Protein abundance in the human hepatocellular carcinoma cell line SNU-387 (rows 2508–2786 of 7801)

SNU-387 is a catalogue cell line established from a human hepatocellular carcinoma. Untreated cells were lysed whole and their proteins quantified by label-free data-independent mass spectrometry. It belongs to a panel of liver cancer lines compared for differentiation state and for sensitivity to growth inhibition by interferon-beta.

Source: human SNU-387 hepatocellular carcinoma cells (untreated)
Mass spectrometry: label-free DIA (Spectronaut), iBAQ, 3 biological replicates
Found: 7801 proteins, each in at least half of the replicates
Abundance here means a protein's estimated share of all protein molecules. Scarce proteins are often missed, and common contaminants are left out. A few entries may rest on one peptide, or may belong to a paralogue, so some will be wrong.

2508. PRKAG1 (5'-AMP-activated protein kinase subunit gamma-1) — 20 ppm
2509. GID8 (Glucose-induced degradation protein 8 homolog) — 20 ppm
2510. GTF2B (Transcription initiation factor IIB) — 20 ppm
2511. EXOSC4 (Exosome complex component RRP41) — 20 ppm
2512. ATP6AP1 (V-type proton ATPase subunit S1) — 20 ppm
2513. TBCC (Tubulin-specific chaperone C) — 20 ppm
2514. CASP1 (Caspase-1) — 20 ppm
2515. NRBP1 (Nuclear receptor-binding protein) — 20 ppm
2516. UBE2T (Ubiquitin-conjugating enzyme E2 T) — 20 ppm
2517. PPIE (Peptidyl-prolyl cis-trans isomerase E) — 20 ppm
2518. CYB5B (Cytochrome b5 type B) — 20 ppm
2519. PTCD3 (Small ribosomal subunit protein mS39) — 20 ppm
2520. SKIC2 (Superkiller complex protein 2) — 20 ppm
2521. ERBIN (Erbin) — 19 ppm
2522. PTBP3 (Polypyrimidine tract-binding protein 3) — 19 ppm
2523. MRPL19 (Large ribosomal subunit protein bL19m) — 19 ppm
2524. NIFK (MKI67 FHA domain-interacting nucleolar phosphoprotein) — 19 ppm
2525. PPM1A (Protein phosphatase 1A) — 19 ppm
2526. CLK1 (Dual specificity protein kinase CLK1) — 19 ppm
2527. TMEM263 (Transmembrane protein 263) — 19 ppm
2528. AAR2 (Protein AAR2 homolog) — 19 ppm
2529. M6PR (Cation-dependent mannose-6-phosphate receptor) — 19 ppm
2530. TIMP3 (Metalloproteinase inhibitor 3) — 19 ppm
2531. EIF4E2 (Eukaryotic translation initiation factor 4E type 2) — 19 ppm
2532. RAP1GDS1 (Rap1 GTPase-GDP dissociation stimulator 1) — 19 ppm
2533. HS2ST1 (Heparan sulfate 2-O-sulfotransferase 1) — 19 ppm
2534. MAPKAPK2 (MAP kinase-activated protein kinase 2) — 19 ppm
2535. MRPL47 (Large ribosomal subunit protein uL29m) — 19 ppm
2536. DDX41 (Probable ATP-dependent RNA helicase DDX41) — 19 ppm
2537. RDH11 (Retinol dehydrogenase 11) — 19 ppm
2538. SPATA20 (Spermatogenesis-associated protein 20) — 19 ppm
2539. LAMTOR5 (Ragulator complex protein LAMTOR5) — 19 ppm
2540. TOR1AIP2 (Torsin-1A-interacting protein 2) — 19 ppm
2541. PIGS (GPI-anchor transamidase component PIGS) — 19 ppm
2542. PAK4 (Serine/threonine-protein kinase PAK 4) — 19 ppm
2543. ATG5 (Autophagy protein 5) — 19 ppm
2544. CERS2 (Ceramide synthase 2) — 19 ppm
2545. PTPN11 (Tyrosine-protein phosphatase non-receptor type 11) — 19 ppm
2546. COMMD3 (COMM domain-containing protein 3) — 19 ppm
2547. BET1 (BET1 homolog) — 19 ppm
2548. LSM14A (Protein LSM14 homolog A) — 19 ppm
2549. ACTR10 (Actin-related protein 10) — 19 ppm
2550. PMPCA (Mitochondrial-processing peptidase subunit alpha) — 19 ppm
2551. SPRYD7 (SPRY domain-containing protein 7) — 19 ppm
2552. RUFY1 (RUN and FYVE domain-containing protein 1) — 19 ppm
2553. LMF2 (Lipase maturation factor 2) — 19 ppm
2554. GALM (Galactose mutarotase) — 19 ppm
2555. MZT2B (Mitotic-spindle organizing protein 2B) — 19 ppm
2556. CHD4 (Chromodomain-helicase-DNA-binding protein 4) — 19 ppm
2557. COMMD2 (COMM domain-containing protein 2) — 19 ppm
2558. MCAM (Cell surface glycoprotein MUC18) — 19 ppm
2559. MPC2 (Mitochondrial pyruvate carrier 2) — 19 ppm
2560. LIMS1 (LIM and senescent cell antigen-like-containing domain protein 1) — 19 ppm
2561. METTL1 (tRNA (guanine-N(7)-)-methyltransferase) — 19 ppm
2562. MACF1 (Microtubule-actin cross-linking factor 1, isoforms 1/2/3/4/5) — 19 ppm
2563. SNX17 (Sorting nexin-17) — 19 ppm
2564. CPNE8 (Copine-8) — 19 ppm
2565. UPF3B (Regulator of nonsense transcripts 3B) — 19 ppm
2566. POSTN (Periostin) — 19 ppm
2567. CMAS (N-acylneuraminate cytidylyltransferase) — 19 ppm
2568. BYSL (Bystin) — 19 ppm
2569. UBE2E3 (Ubiquitin-conjugating enzyme E2 E3) — 19 ppm
2570. ABCF3 (ATP-binding cassette sub-family F member 3) — 19 ppm
2571. GOLIM4 (Golgi integral membrane protein 4) — 19 ppm
2572. NRDC (Nardilysin) — 19 ppm
2573. FKBP14 (Peptidyl-prolyl cis-trans isomerase FKBP14) — 19 ppm
2574. WDR13 (WD repeat-containing protein 13) — 19 ppm
2575. ACBD5 (Acyl-CoA-binding domain-containing protein 5) — 19 ppm
2576. FILIP1L (Filamin A-interacting protein 1-like) — 19 ppm
2577. DNMT1 (DNA (cytosine-5)-methyltransferase 1) — 19 ppm
2578. DPP9 (Dipeptidyl peptidase 9) — 19 ppm
2579. PNO1 (RNA-binding protein PNO1) — 19 ppm
2580. C4A (Complement C4-A) — 19 ppm
2581. MOB2 (MOB kinase activator 2) — 19 ppm
2582. STRN (Striatin) — 19 ppm
2583. CCDC9B (Coiled-coil domain-containing protein 9B) — 19 ppm
2584. ATP6V1F (V-type proton ATPase subunit F) — 19 ppm
2585. MBNL2 (Muscleblind-like protein 2) — 19 ppm
2586. JUN (Transcription factor Jun) — 19 ppm
2587. NR3C1 (Glucocorticoid receptor) — 19 ppm
2588. FAM98A (Protein FAM98A) — 19 ppm
2589. RPLP0P6 (Putative ribosomal protein uL10-like) — 19 ppm
2590. XPOT (Exportin-T) — 18 ppm
2591. EFNB1 (Ephrin-B1) — 18 ppm
2592. FUCA1 (Tissue alpha-L-fucosidase) — 18 ppm
2593. KIFBP (KIF-binding protein) — 18 ppm
2594. CDC42EP3 (Cdc42 effector protein 3) — 18 ppm
2595. MAP1B (Microtubule-associated protein 1B) — 18 ppm
2596. PBK (Lymphokine-activated killer T-cell-originated protein kinase) — 18 ppm
2597. POLR2G (DNA-directed RNA polymerase II subunit RPB7) — 18 ppm
2598. RBM4 (RNA-binding protein 4) — 18 ppm
2599. COL6A2 (Collagen alpha-2(VI) chain) — 18 ppm
2600. DAPK3 (Death-associated protein kinase 3) — 18 ppm
2601. LUC7L3 (Luc7-like protein 3) — 18 ppm
2602. PLBD2 (Putative phospholipase B-like 2) — 18 ppm
2603. ANAPC7 (Anaphase-promoting complex subunit 7) — 18 ppm
2604. MMGT1 (ER membrane protein complex subunit 5) — 18 ppm
2605. WDR82 (WD repeat-containing protein 82) — 18 ppm
2606. XRCC1 (DNA repair protein XRCC1) — 18 ppm
2607. NOLC1 (Nucleolar and coiled-body phosphoprotein 1) — 18 ppm
2608. CCDC93 (Coiled-coil domain-containing protein 93) — 18 ppm
2609. THOC6 (THO complex subunit 6) — 18 ppm
2610. MAD2L1 (Mitotic spindle assembly checkpoint protein MAD2A) — 18 ppm
2611. LAMTOR2 (Ragulator complex protein LAMTOR2) — 18 ppm
2612. MFF (Mitochondrial fission factor) — 18 ppm
2613. SMAP2 (Stromal membrane-associated protein 2) — 18 ppm
2614. NT5C (5'(3')-deoxyribonucleotidase, cytosolic type) — 18 ppm
2615. ZW10 (Centromere/kinetochore protein zw10 homolog) — 18 ppm
2616. PSMG3 (Proteasome assembly chaperone 3) — 18 ppm
2617. PRNP (Major prion protein) — 18 ppm
2618. FKBP15 (FK506-binding protein 15) — 18 ppm
2619. PPP1R9B (Neurabin-2) — 18 ppm
2620. ABHD16A (Phosphatidylserine lipase ABHD16A) — 18 ppm
2621. TOM1L1 (TOM1-like protein 1) — 18 ppm
2622. MAPRE3 (Microtubule-associated protein RP/EB family member 3) — 18 ppm
2623. SMAD3 (Mothers against decapentaplegic homolog 3) — 18 ppm
2624. RFWD3 (E3 ubiquitin-protein ligase RFWD3) — 18 ppm
2625. GOLM2 (Protein GOLM2) — 18 ppm
2626. DAB2 (Disabled homolog 2) — 18 ppm
2627. UTP14A (U3 small nucleolar RNA-associated protein 14 homolog A) — 18 ppm
2628. POGLUT1 (Protein O-glucosyltransferase 1) — 18 ppm
2629. SNRPB2 (U2 small nuclear ribonucleoprotein B'') — 18 ppm
2630. GOLGA3 (Golgin subfamily A member 3) — 18 ppm
2631. SIGMAR1 (Sigma non-opioid intracellular receptor 1) — 18 ppm
2632. GSTM1 (Glutathione S-transferase Mu 1) — 18 ppm
2633. DARS2 (Aspartate--tRNA ligase, mitochondrial) — 18 ppm
2634. NAXD (ATP-dependent (S)-NAD(P)H-hydrate dehydratase) — 18 ppm
2635. SERPINB5 (Serpin B5) — 18 ppm
2636. CTPS2 (CTP synthase 2) — 18 ppm
2637. DCK (Deoxycytidine kinase) — 18 ppm
2638. SYNJ2 (Synaptojanin-2) — 18 ppm
2639. FYTTD1 (UAP56-interacting factor) — 18 ppm
2640. PIGT (GPI-anchor transamidase component PIGT) — 18 ppm
2641. SMCHD1 (Structural maintenance of chromosomes flexible hinge domain-containing protein 1) — 18 ppm
2642. IMPDH1 (Inosine-5'-monophosphate dehydrogenase 1) — 18 ppm
2643. BPNT2 (Golgi-resident adenosine 3',5'-bisphosphate 3'-phosphatase) — 18 ppm
2644. RPL7L1 (Ribosomal protein uL30-like) — 18 ppm
2645. ARPP19 (cAMP-regulated phosphoprotein 19) — 18 ppm
2646. DBT (Lipoamide acyltransferase component of branched-chain alpha-keto acid dehydrogenase complex, mitochondrial) — 18 ppm
2647. KEAP1 (Kelch-like ECH-associated protein 1) — 18 ppm
2648. GOLGA7 (Golgin subfamily A member 7) — 18 ppm
2649. AP1S2 (AP-1 complex subunit sigma-2) — 18 ppm
2650. VPS45 (Vacuolar protein sorting-associated protein 45) — 18 ppm
2651. MRPL40 (Large ribosomal subunit protein mL40) — 18 ppm
2652. LIG3 (DNA ligase 3) — 18 ppm
2653. RAVER1 (Ribonucleoprotein PTB-binding 1) — 18 ppm
2654. TRIM11 (E3 ubiquitin-protein ligase TRIM11) — 18 ppm
2655. BAIAP2 (BAR/IMD domain-containing adapter protein 2) — 18 ppm
2656. NT5C2 (Cytosolic purine 5'-nucleotidase) — 18 ppm
2657. TEX264 (Testis-expressed protein 264) — 18 ppm
2658. BPGM (Bisphosphoglycerate mutase) — 18 ppm
2659. TRIM47 (E3 ubiquitin-protein ligase TRIM47) — 18 ppm
2660. TGFBR2 (TGF-beta receptor type-2) — 18 ppm
2661. MOB1A (MOB kinase activator 1A) — 18 ppm
2662. MRPL46 (Large ribosomal subunit protein mL46) — 18 ppm
2663. GLG1 (Golgi apparatus protein 1) — 18 ppm
2664. ARL6IP1 (ADP-ribosylation factor-like protein 6-interacting protein 1) — 18 ppm
2665. ARSA (Arylsulfatase A) — 18 ppm
2666. TTC9C (Tetratricopeptide repeat protein 9C) — 18 ppm
2667. DDX56 (Probable ATP-dependent RNA helicase DDX56) — 18 ppm
2668. FNDC3B (Fibronectin type III domain-containing protein 3B) — 17 ppm
2669. PRXL2A (Peroxiredoxin-like 2A) — 17 ppm
2670. C11orf98 (Uncharacterized protein C11orf98) — 17 ppm
2671. ID1 (DNA-binding protein inhibitor ID-1) — 17 ppm
2672. THUMPD3 (tRNA (guanine(6)-N(2))-methyltransferase THUMP3) — 17 ppm
2673. SLC39A7 (Zinc transporter SLC39A7) — 17 ppm
2674. MRPS26 (Small ribosomal subunit protein mS26) — 17 ppm
2675. AP1G1 (AP-1 complex subunit gamma-1) — 17 ppm
2676. PAXX (Protein PAXX) — 17 ppm
2677. SVIL (Supervillin) — 17 ppm
2678. SCYL1 (N-terminal kinase-like protein) — 17 ppm
2679. CPPED1 (Serine/threonine-protein phosphatase CPPED1) — 17 ppm
2680. PBXIP1 (Pre-B-cell leukemia transcription factor-interacting protein 1) — 17 ppm
2681. RBBP9 (Serine hydrolase RBBP9) — 17 ppm
2682. TGFB1I1 (Transforming growth factor beta-1-induced transcript 1 protein) — 17 ppm
2683. PMM1 (Phosphomannomutase 1) — 17 ppm
2684. NCAPD2 (Condensin complex subunit 1) — 17 ppm
2685. ATL2 (Atlastin-2) — 17 ppm
2686. POLD3 (DNA polymerase delta subunit 3) — 17 ppm
2687. BICD2 (Protein bicaudal D homolog 2) — 17 ppm
2688. APPL1 (DCC-interacting protein 13-alpha) — 17 ppm
2689. NUP85 (Nuclear pore complex protein Nup85) — 17 ppm
2690. MRPS25 (Small ribosomal subunit protein mS25) — 17 ppm
2691. MFAP1 (Microfibrillar-associated protein 1) — 17 ppm
2692. NFKB2 (Nuclear factor NF-kappa-B p100 subunit) — 17 ppm
2693. IKBKG (NF-kappa-B essential modulator) — 17 ppm
2694. ERC1 (ELKS/Rab6-interacting/CAST family member 1) — 17 ppm
2695. ATP6V1D (V-type proton ATPase subunit D) — 17 ppm
2696. PPAT (Amidophosphoribosyltransferase) — 17 ppm
2697. MRPS14 (Small ribosomal subunit protein uS14m) — 17 ppm
2698. UBE2L6 (Ubiquitin/ISG15-conjugating enzyme E2 L6) — 17 ppm
2699. NBN (Nibrin) — 17 ppm
2700. FHOD1 (FH1/FH2 domain-containing protein 1) — 17 ppm
2701. OSBPL9 (Oxysterol-binding protein-related protein 9) — 17 ppm
2702. ABHD10 (Palmitoyl-protein thioesterase ABHD10, mitochondrial) — 17 ppm
2703. FAM136A (Protein FAM136A) — 17 ppm
2704. CD58 (Lymphocyte function-associated antigen 3) — 17 ppm
2705. LAS1L (Ribosomal biogenesis protein LAS1L) — 17 ppm
2706. CUL2 (Cullin-2) — 17 ppm
2707. ATG16L1 (Autophagy-related protein 16-1) — 17 ppm
2708. MEAF6 (Chromatin modification-related protein MEAF6) — 17 ppm
2709. NUP88 (Nuclear pore complex protein Nup88) — 17 ppm
2710. COL1A1 (Collagen alpha-1(I) chain) — 17 ppm
2711. SHMT1 (Serine hydroxymethyltransferase, cytosolic) — 17 ppm
2712. BLOC1S3 (Biogenesis of lysosome-related organelles complex 1 subunit 3) — 17 ppm
2713. SPECC1 (Cytospin-B) — 17 ppm
2714. MGAT2 (Alpha-1,6-mannosyl-glycoprotein 2-beta-N-acetylglucosaminyltransferase) — 17 ppm
2715. DIS3 (Exosome complex exonuclease RRP44) — 17 ppm
2716. ICAM1 (Intercellular adhesion molecule 1) — 17 ppm
2717. TUBA1C (Tubulin alpha-1C chain) — 17 ppm
2718. MKI67 (Proliferation marker protein Ki-67) — 17 ppm
2719. TPD52 (Tumor protein D52) — 17 ppm
2720. PVR (Poliovirus receptor) — 17 ppm
2721. CFDP1 (Craniofacial development protein 1) — 17 ppm
2722. CLCC1 (Chloride channel CLIC-like protein 1) — 17 ppm
2723. TMEM209 (Transmembrane protein 209) — 17 ppm
2724. FXN (Frataxin, mitochondrial) — 17 ppm
2725. LYPLAL1 (Lysophospholipase-like protein 1) — 17 ppm
2726. SREK1 (Splicing regulatory glutamine/lysine-rich protein 1) — 17 ppm
2727. SLC25A22 (Mitochondrial glutamate carrier 1) — 17 ppm
2728. CAPN7 (Calpain-7) — 17 ppm
2729. GRSF1 (G-rich sequence factor 1) — 17 ppm
2730. KRR1 (KRR1 small subunit processome component homolog) — 17 ppm
2731. MTX2 (Metaxin-2) — 17 ppm
2732. CDC16 (Cell division cycle protein 16 homolog) — 17 ppm
2733. SLC1A4 (Neutral amino acid transporter A) — 17 ppm
2734. ZC3HAV1L (Zinc finger CCCH-type antiviral protein 1-like) — 17 ppm
2735. ARMCX3 (Armadillo repeat-containing X-linked protein 3) — 17 ppm
2736. MPHOSPH6 (M-phase phosphoprotein 6) — 17 ppm
2737. COPS7B (COP9 signalosome complex subunit 7b) — 17 ppm
2738. UBQLN2 (Ubiquilin-2) — 17 ppm
2739. CNOT3 (CCR4-NOT transcription complex subunit 3) — 17 ppm
2740. GRIPAP1 (GRIP1-associated protein 1) — 17 ppm
2741. CD81 (CD81 antigen) — 17 ppm
2742. SGTB (Small glutamine-rich tetratricopeptide repeat-containing protein beta) — 17 ppm
2743. TPMT (Thiopurine S-methyltransferase) — 17 ppm
2744. ARPIN (Arpin) — 17 ppm
2745. ROCK1 (Rho-associated protein kinase 1) — 16 ppm
2746. QPCTL (Glutaminyl-peptide cyclotransferase-like protein) — 16 ppm
2747. WASHC3 (WASH complex subunit 3) — 16 ppm
2748. GMPR2 (GMP reductase 2) — 16 ppm
2749. MRPS35 (Small ribosomal subunit protein mS35) — 16 ppm
2750. FOXK1 (Forkhead box protein K1) — 16 ppm
2751. SPC25 (Kinetochore protein Spc25) — 16 ppm
2752. FMNL2 (Formin-like protein 2) — 16 ppm
2753. ELP1 (Elongator complex protein 1) — 16 ppm
2754. LMAN2L (VIP36-like protein) — 16 ppm
2755. MAX (Protein max) — 16 ppm
2756. MRPS31 (Small ribosomal subunit protein mS31) — 16 ppm
2757. NECTIN2 (Nectin-2) — 16 ppm
2758. RPIA (Ribose-5-phosphate isomerase) — 16 ppm
2759. BABAM2 (BRISC and BRCA1-A complex member 2) — 16 ppm
2760. PPIL4 (Peptidyl-prolyl cis-trans isomerase-like 4) — 16 ppm
2761. MICOS10 (MICOS complex subunit MIC10) — 16 ppm
2762. CHID1 (Chitinase domain-containing protein 1) — 16 ppm
2763. EXOSC8 (Exosome complex component RRP43) — 16 ppm
2764. ACACA (Acetyl-CoA carboxylase 1) — 16 ppm
2765. PRRC2C (Protein PRRC2C) — 16 ppm
2766. MRPL48 (Large ribosomal subunit protein mL48) — 16 ppm
2767. RABGGTA (Geranylgeranyl transferase type-2 subunit alpha) — 16 ppm
2768. USP10 (Ubiquitin carboxyl-terminal hydrolase 10) — 16 ppm
2769. ATP5MJ (ATP synthase F(0) complex subunit j, mitochondrial) — 16 ppm
2770. HMGN1 (Non-histone chromosomal protein HMG-14) — 16 ppm
2771. SMARCE1 (SWI/SNF-related matrix-associated actin-dependent regulator of chromatin subfamily E member 1) — 16 ppm
2772. MDP1 (Magnesium-dependent phosphatase 1) — 16 ppm
2773. SACM1L (Phosphatidylinositol-3-phosphatase SAC1) — 16 ppm
2774. DOHH (Deoxyhypusine hydroxylase) — 16 ppm
2775. NFYC (Nuclear transcription factor Y subunit gamma) — 16 ppm
2776. MAPK9 (Mitogen-activated protein kinase 9) — 16 ppm
2777. PCCB (Propionyl-CoA carboxylase beta chain, mitochondrial) — 16 ppm
2778. MRPL39 (Large ribosomal subunit protein mL39) — 16 ppm
2779. RMDN1 (Regulator of microtubule dynamics protein 1) — 16 ppm
2780. RABL6 (Rab-like protein 6) — 16 ppm
2781. SPIN1 (Spindlin-1) — 16 ppm
2782. PITPNM1 (Membrane-associated phosphatidylinositol transfer protein 1) — 16 ppm
2783. LIMCH1 (LIM and calponin homology domains-containing protein 1) — 16 ppm
2784. SNAPIN (SNARE-associated protein Snapin) — 16 ppm
2785. SYNJ2BP (Synaptojanin-2-binding protein) — 16 ppm
2786. RTF1 (RNA polymerase-associated protein RTF1 homolog) — 16 ppm